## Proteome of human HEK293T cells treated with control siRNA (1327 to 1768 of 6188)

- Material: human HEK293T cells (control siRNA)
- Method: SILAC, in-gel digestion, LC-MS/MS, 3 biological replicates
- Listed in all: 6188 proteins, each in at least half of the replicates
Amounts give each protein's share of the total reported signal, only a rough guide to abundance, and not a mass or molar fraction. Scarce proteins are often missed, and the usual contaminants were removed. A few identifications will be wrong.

LMNA: 120 ppm; MYDGF: 120 ppm, found in 2 of 3; COTL1: 120 ppm; ITGB1: 120 ppm; TOMM34: 120 ppm; MRPS27: 120 ppm; NUP85: 120 ppm; ALDH3A2: 120 ppm; PDE12: 120 ppm; FANCD2: 120 ppm; KNTC1: 120 ppm; COPS5: 120 ppm; CPT2: 120 ppm; GIPC1: 120 ppm; SNW1: 120 ppm; PTK7: 120 ppm; IPO11: 120 ppm; SART1: 120 ppm; DIABLO: 120 ppm; TSFM: 120 ppm; GATAD2B: 120 ppm; SMS: 120 ppm; HEBP2: 120 ppm; CAPN1: 120 ppm.
PIN4: 120 ppm; PELO: 120 ppm; NCAPD3: 120 ppm; GYS1: 120 ppm; RNF20: 120 ppm; DDX24: 120 ppm; MCF2L: 120 ppm; FMR1: 120 ppm; AKR1A1: 120 ppm; WASHC2A: 120 ppm; SLC25A13: 120 ppm; STMN2: 120 ppm, found in 2 of 3; ELOC: 120 ppm, found in 2 of 3; COPZ1: 120 ppm; WBP11: 120 ppm; MAPRE2: 120 ppm; PBDC1: 120 ppm; FHL1: 120 ppm; RPAP3: 120 ppm; ADRM1: 120 ppm; TEX10: 120 ppm; APEH: 120 ppm; RDH11: 120 ppm; ELOB: 120 ppm.
SLC25A11: 120 ppm; RAE1: 120 ppm; SNX27: 120 ppm; WAPL: 120 ppm; IMPA1: 120 ppm; NRDC: 120 ppm; DKC1: 120 ppm; BROX: 120 ppm; UFD1: 120 ppm; POLR2A: 120 ppm; ARHGAP1: 120 ppm; LARP4B: 120 ppm; HAGH: 120 ppm; DYNC2H1: 120 ppm; COASY: 120 ppm; SNX1: 120 ppm; TNKS1BP1: 120 ppm; CDK2: 120 ppm; PRPF4: 110 ppm; XPO7: 110 ppm; ZMPSTE24: 110 ppm; LSM2: 110 ppm; HIBADH: 110 ppm; CALD1: 110 ppm.
DNAJC13: 110 ppm; TIAL1: 110 ppm; POGZ: 110 ppm; DDX20: 110 ppm; ATP5MG: 110 ppm; CLPB: 110 ppm; AK4: 110 ppm; DUT: 110 ppm; KDM3B: 110 ppm; MOGS: 110 ppm; NAT10: 110 ppm; SLC7A5: 110 ppm; USP47: 110 ppm; HGS: 110 ppm; ARID1A: 110 ppm; SKIC2: 110 ppm; NOC2L: 110 ppm; ACADVL: 110 ppm; SPR: 110 ppm; CDK5RAP3: 110 ppm; RFC2: 110 ppm; ILKAP: 110 ppm; NCSTN: 110 ppm; MPP2: 110 ppm.
TWF2: 110 ppm; HM13: 110 ppm; TMED2: 110 ppm; PPP3CA: 110 ppm; SCAF8: 110 ppm; MPST: 110 ppm; SNRNP40: 110 ppm; PPP1R12A: 110 ppm; SLC25A1: 110 ppm; MAP1S: 110 ppm; TNPO3: 110 ppm; GALK1: 110 ppm; DPM1: 110 ppm; CBX5: 110 ppm; TUBB3: 110 ppm; RAB8A: 110 ppm; SCRIB: 110 ppm; HSDL2: 110 ppm; SPTBN2: 110 ppm; SNRPF: 110 ppm; PPIF: 110 ppm; ZC3HAV1: 110 ppm; PPA2: 110 ppm; BAG3: 110 ppm.
GLMN: 110 ppm; NDUFS3: 110 ppm; OXSR1: 110 ppm; ESYT2: 110 ppm; REEP5: 110 ppm; CTNND1: 110 ppm; BZW2: 110 ppm; DRG2: 110 ppm; GTF2F1: 110 ppm; OGA: 110 ppm; ALDH5A1: 110 ppm; ADNP: 110 ppm; PDCD10: 110 ppm; NOP2: 110 ppm; GEMIN4: 110 ppm; RNPS1: 110 ppm; CSK: 110 ppm; PTPN23: 110 ppm; SCAF4: 110 ppm; VAMP3: 110 ppm, found in 2 of 3; HEXA: 110 ppm; RELA: 110 ppm; PALS2: 110 ppm; DCP1A: 110 ppm.
GSN: 110 ppm; CAST: 100 ppm; TIMM50: 100 ppm; LSM4: 100 ppm; DBI: 100 ppm, found in 2 of 3; AASDHPPT: 100 ppm; FAM98B: 100 ppm; DNAJC3: 100 ppm; STAMBP: 100 ppm; SLC4A1AP: 100 ppm; ARID2: 100 ppm; FKBP15: 100 ppm; HK2: 100 ppm; TRIM33: 100 ppm; RFC1: 100 ppm; LYPLA1: 100 ppm; WDR82: 100 ppm; IPO8: 100 ppm; AAMP: 100 ppm; PES1: 100 ppm; AK3: 100 ppm; SWAP70: 100 ppm; GNL1: 100 ppm; IGF2BP2: 100 ppm.
NOPCHAP1: 100 ppm; LARP7: 100 ppm; SRSF5: 100 ppm; TSPAN3: 100 ppm; DNAJC2: 100 ppm; PTGES3: 100 ppm; PPME1: 100 ppm; EXOC4: 100 ppm; ARFGEF1: 100 ppm; SDAD1: 100 ppm; PPP6R3: 100 ppm; CHUK: 100 ppm; MYH14: 100 ppm; CUL5: 100 ppm; DNAAF5: 100 ppm; CMTR1: 100 ppm; PDCD11: 100 ppm; PGP: 100 ppm; SPTLC1: 100 ppm; TJP2: 100 ppm; GTF2F2: 100 ppm; TRMT10C: 100 ppm; GPHN: 100 ppm; SCARB2: 100 ppm.
NUP54: 100 ppm; HMOX2: 100 ppm; MANF: 100 ppm; NIPSNAP2: 100 ppm; GOLGA2: 100 ppm; GET3: 100 ppm; NUP88: 100 ppm; WRNIP1: 100 ppm; NOLC1: 100 ppm; LYPLAL1: 100 ppm; MRPS7: 100 ppm; PI4KA: 99 ppm; THOC3: 99 ppm; NBAS: 99 ppm; CHD8: 99 ppm; EFL1: 99 ppm; TUBB4A: 98 ppm; THOC1: 98 ppm; SORD: 98 ppm; DCTPP1: 98 ppm; CHMP5: 98 ppm; TECR: 98 ppm; BANF1: 98 ppm; RIF1: 98 ppm.
FLOT1: 98 ppm; HEATR3: 98 ppm; NUFIP2: 98 ppm; RPL37A: 97 ppm; RFC3: 97 ppm; DHX36: 97 ppm; NPC1: 97 ppm; EHD4: 97 ppm; LAMP1: 97 ppm; COMT: 97 ppm; REXO2: 96 ppm; TTC1: 96 ppm; RRP1: 96 ppm; NCAM1: 96 ppm; HNRNPLL: 96 ppm; RNF213: 96 ppm; WASHC5: 96 ppm; GSTK1: 96 ppm; PTPA: 96 ppm; CIP2A: 95 ppm; LIN7C: 95 ppm; CTNNB1: 95 ppm; PFDN5: 95 ppm; ARFIP2: 95 ppm.
CIAPIN1: 95 ppm; CRK: 94 ppm; NXF1: 94 ppm; ARPC3: 94 ppm; ZNF638: 94 ppm; HYPK: 94 ppm; FKBP10: 94 ppm; UBAP2: 94 ppm; MON2: 94 ppm; HEXB: 93 ppm; STAT3: 93 ppm; CBX1: 93 ppm; GSTM2: 93 ppm; TXNDC17: 93 ppm; TRAPPC8: 93 ppm; UBE4A: 93 ppm; SPG7: 93 ppm; CTR9: 93 ppm; FAH: 93 ppm; FAM136A: 93 ppm, found in 2 of 3; POLR2E: 93 ppm; DHX38: 93 ppm; ENSA: 92 ppm; DDRGK1: 92 ppm.
MRPS9: 92 ppm; NOP56: 92 ppm; NDUFS1: 92 ppm; PDXDC1: 92 ppm; IQGAP2: 92 ppm; CAPN2: 92 ppm; NOC3L: 91 ppm; RTTN: 91 ppm; CORO7: 91 ppm; ARPC4: 91 ppm; CISD2: 91 ppm, found in 2 of 3; FXR2: 91 ppm; PSME4: 91 ppm; SUPV3L1: 91 ppm; MAD2L1: 91 ppm; CPSF3: 91 ppm; WDR5: 91 ppm; RIC8A: 91 ppm; CTBP1: 91 ppm; MAD1L1: 91 ppm; FAU: 90 ppm; LSM6: 90 ppm, found in 2 of 3; MRPL1: 90 ppm; CDC73: 90 ppm.
SLC25A24: 90 ppm; IDH3G: 90 ppm; PPIL1: 90 ppm, found in 2 of 3; ISYNA1: 90 ppm; RBM10: 90 ppm; RABGAP1: 90 ppm; GLUL: 90 ppm; MCTS1: 90 ppm; TOR1AIP1: 90 ppm; ATP6V1H: 90 ppm; POLR1C: 89 ppm; ZC3HAV1L: 89 ppm; PYCR3: 89 ppm; CLNS1A: 89 ppm; RNASEH2A: 89 ppm; ISOC1: 89 ppm; DHX57: 89 ppm; DNAJB11: 89 ppm; EIF3K: 88 ppm; UBE3C: 88 ppm; ACP1: 88 ppm; KPNA3: 87 ppm; RTN3: 87 ppm; UTP20: 87 ppm.
ARL3: 87 ppm; NVL: 87 ppm; GUK1: 87 ppm; OSGEP: 87 ppm; LRPAP1: 87 ppm; CREBBP: 86 ppm; GAK: 86 ppm; CYFIP2: 86 ppm; SSR4: 86 ppm; ATG3: 86 ppm; CASP8: 86 ppm; NIPBL: 86 ppm; LARS2: 86 ppm; EFHD2: 85 ppm; USP15: 85 ppm; EXOSC4: 85 ppm; SMARCE1: 85 ppm; DCPS: 85 ppm; ANKRD17: 85 ppm; TMOD3: 85 ppm; SRP9: 85 ppm; SMG1: 85 ppm; PIN1: 85 ppm; CSTF1: 85 ppm.
ARFGAP3: 85 ppm; SMU1: 84 ppm; STXBP3: 84 ppm; YKT6: 84 ppm; MID1: 84 ppm; TIMM8A: 84 ppm; CEBPZ: 84 ppm; TERF2IP: 84 ppm; DAD1: 84 ppm; VPS29: 84 ppm; SDCBP: 84 ppm; EIF2AK2: 83 ppm; NUP62: 83 ppm; CDK11B/CDK11A: 83 ppm; CNPY2: 83 ppm; RPS6KA1: 83 ppm; SDHB: 83 ppm; SNX3: 83 ppm; LNPEP: 83 ppm; PRP4K: 83 ppm; CDK5: 83 ppm; MRPS34: 83 ppm; YLPM1: 83 ppm; IMPDH1: 83 ppm.
PEF1: 82 ppm; M6PR: 82 ppm; CC2D1A: 82 ppm; AP2A1: 82 ppm; CDK4: 82 ppm; GBA1: 82 ppm; SNAP29: 82 ppm; PPP1CB: 82 ppm; TM9SF3: 82 ppm; CLGN: 82 ppm; TMEM33: 82 ppm; SRSF9: 82 ppm; HIBCH: 82 ppm; COLGALT1: 82 ppm; HSPBP1: 82 ppm; CDC42: 82 ppm; GTF3C4: 81 ppm; CD99: 81 ppm; DBN1: 81 ppm; NIF3L1: 81 ppm; DNPH1: 81 ppm; MBNL1: 81 ppm; MRPL46: 81 ppm; WBP2: 81 ppm.
RPTOR: 81 ppm; RBM27: 81 ppm; POLRMT: 81 ppm; PDCD4: 81 ppm; NEDD8-MDP1: 81 ppm; SEPTIN8: 81 ppm; VCPIP1: 81 ppm; EXOC7: 81 ppm; MED23: 81 ppm; TJP1: 80 ppm; GSK3A: 80 ppm; GPX1: 80 ppm; DYNLRB1/DYNLRB2: 80 ppm; ANAPC1: 80 ppm; ARFIP1: 80 ppm; LIG3: 80 ppm; MRPL9: 80 ppm; CPOX: 80 ppm; LSM3: 80 ppm; SEPTIN6: 80 ppm; MRPS5: 80 ppm; NELFCD: 80 ppm; RRM2: 80 ppm; ARPIN: 80 ppm.
TIMM13: 79 ppm; DDX39A: 79 ppm; CHMP1A: 79 ppm; CHAMP1: 79 ppm; PRIM2: 79 ppm; EPS15: 79 ppm; ABRAXAS2: 79 ppm; GRIPAP1: 79 ppm; CLASP1: 79 ppm; UFM1: 79 ppm; FOXK1: 79 ppm; FLYWCH2: 79 ppm; UBXN7: 79 ppm; MOB1A/MOB1B: 79 ppm; SLC12A2: 79 ppm; ERCC6L: 78 ppm; VPS4B: 78 ppm; TRIR: 78 ppm; WDR11: 78 ppm; PRMT3: 78 ppm; DPYSL4: 78 ppm; BCAS2: 78 ppm; DCAF1: 78 ppm; MESD: 78 ppm.
TRMT1: 77 ppm; GMFB: 77 ppm; LSM8: 77 ppm; HEXIM1: 77 ppm; CAMK2D: 77 ppm; GGH: 77 ppm; MLEC: 77 ppm; PPP6C: 77 ppm; CHMP2B: 77 ppm; PFN2: 77 ppm.